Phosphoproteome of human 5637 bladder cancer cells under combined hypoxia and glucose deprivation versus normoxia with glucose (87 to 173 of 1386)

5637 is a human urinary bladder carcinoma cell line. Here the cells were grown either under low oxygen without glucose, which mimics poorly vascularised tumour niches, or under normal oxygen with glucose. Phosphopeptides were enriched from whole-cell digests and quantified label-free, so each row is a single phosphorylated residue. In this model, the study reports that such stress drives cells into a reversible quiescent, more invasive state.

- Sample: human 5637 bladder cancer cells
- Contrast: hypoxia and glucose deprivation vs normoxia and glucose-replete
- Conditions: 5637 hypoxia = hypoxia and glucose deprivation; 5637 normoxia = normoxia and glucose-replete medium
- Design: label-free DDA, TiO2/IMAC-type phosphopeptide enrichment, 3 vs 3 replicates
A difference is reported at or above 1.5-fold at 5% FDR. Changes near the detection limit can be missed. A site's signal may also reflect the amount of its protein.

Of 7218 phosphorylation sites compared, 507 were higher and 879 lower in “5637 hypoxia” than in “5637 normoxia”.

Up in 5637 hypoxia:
Gene	Residue	Protein id	Factor	Same direction in
CD2AP	S458	Q9Y5K6	6-fold	3/3
VIPAS39	S121	Q9H9C1	5.8-fold	3/3
CLK1	S140	P49759	5.7-fold	3/3
AHNAK	S570	Q09666	5.5-fold	3/3
LYN	S11	P07948	5.5-fold	2/2
NDRG3	S331	Q9UGV2	5.4-fold	3/3
VCL	S272	P18206	5.4-fold	3/3
PTPRK	S856	Q15262	5.4-fold	3/3
ERRFI1	S302	Q9UJM3	5.4-fold	3/3
PPP1R12A	S910	O14974	5.4-fold	3/3
KRT8	S43	P05787	5.1-fold	3/3
EFNB2	S260	P52799	5-fold	3/3
COL17A1	S118	Q9UMD9	5-fold	3/3
RTN4	S107	Q9NQC3	5-fold	3/3
MAP4	S928	P27816	5-fold	3/3
SEC16A	S331	O15027	4.9-fold	2/2
FAM83B	S869	Q5T0W9	4.9-fold	3/3
ERRFI1	S251	Q9UJM3	4.9-fold	3/3
RAB3GAP1	S537	Q15042	4.8-fold	3/3
CNP	S170	P09543	4.7-fold	3/3
ZDHHC5	S529	Q9C0B5	4.6-fold	3/3
TP53BP1	S1317	Q12888	4.6-fold	3/3
ITGB4	S1454	P16144	4.6-fold	3/3
PRKRA	S18	O75569	4.6-fold	3/3
BAIAP2	T340	Q9UQB8	4.5-fold	3/3
NHERF1	S269	O14745	4.5-fold	3/3
SPTAN1	S1031	Q13813	4.5-fold	3/3
DIP2A/DIP2B	T279	Q14689	4.4-fold	3/3
SERBP1	S247	Q8NC51	4.4-fold	3/3

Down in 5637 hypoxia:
Gene name	Residue	Protein id	Factor	Same direction in
NIFK	T238	Q9BYG3	4.8-fold	3/3
MAP4	T571	P27816	4.8-fold	3/3
NAP1L4	S5	Q99733	4.8-fold	3/3
MAP7D1	S125	Q3KQU3	4.7-fold	2/2
TNKS1BP1	S435	Q9C0C2	4.6-fold	3/3
PDLIM1	S130	O00151	4.6-fold	3/3
TMPO	S306	P42167	4.5-fold	3/3
TOP2A	S1213	P11388	4.5-fold	3/3
LARP1	T782	Q6PKG0	4.4-fold	2/2
TFAP4	S139	Q01664	4.4-fold	2/2
CCDC86	S102	Q9H6F5	4.3-fold	3/3
CCNE2	S21	O96020	4.3-fold	2/2
LARP1	T785	Q6PKG0	4.3-fold	2/2
LMNB1/LMNB2	S391	P20700	4.3-fold	3/3
AKIRIN2	S21	Q53H80	4.3-fold	3/3
NIFK	T234	Q9BYG3	4.3-fold	3/3
BCL9L	S934	Q86UU0	4.2-fold	3/3
XRCC1	T257	P18887	4.2-fold	3/3
WIZ	S983	O95785	4.2-fold	2/2
LMNB1/LMNB2	S393	P20700	4.2-fold	3/3
SSRP1	S659	Q08945	4.2-fold	3/3
TMPO	S351	P42166	4.2-fold	3/3
PXN	S106	P49023	4.2-fold	3/3
ERF	T526	P50548	4.1-fold	2/2
DNAJC2	S49	Q99543	4.1-fold	3/3
PKP1	S4	Q13835	4.1-fold	3/3
ARFIP1	S132	P53367	4-fold	2/2
MAP7D1	S86	Q3KQU3	4-fold	3/3
TPR	S1185	P12270	4-fold	2/2

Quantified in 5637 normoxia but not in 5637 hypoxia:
Gene	Site	Accession	Replicates detected
ANAPC2	S470	Q9UJX6	3/3
DBNL	S269	Q9UJU6	3/3
TCOF1	S583	Q13428	3/3
NACC1	S145	Q96RE7	3/3
SRRM2	S1463	Q9UQ35	3/3
CAVIN1	S202	Q6NZI2	3/3
CAVIN1	S203	Q6NZI2	3/3
TP63	S612	Q9H3D4	3/3
DDX3X	S90	O00571	3/3
RTKN	S106	Q9BST9	3/3
NASP	S189	P49321	3/3
PDCD4	S457	Q53EL6	3/3
KAT7	S138	O95251	3/3
E2F8	S102	A0AVK6	3/3
USP1	S475	O94782	3/3
NOLC1	S643	Q14978	3/3
ZFAND5	S48	O76080	3/3
BCR	S463	P11274	3/3
PEX14	S274	O75381	3/3
DEK	S51	P35659	3/3
LSR	S556	Q86X29	3/3
EEF2K	S27 and/or S31	O00418	3/3
CIZ1	T244	Q9ULV3	3/3
MCM4	S120	P33991	3/3
FAM83H	S945	Q6ZRV2	3/3
PIMREG	S131	Q9BSJ6	3/3
C2CD5	T285	Q86YS7	3/3
RBM23	S128	Q86U06	3/3
RIF1	S2196	Q5UIP0	3/3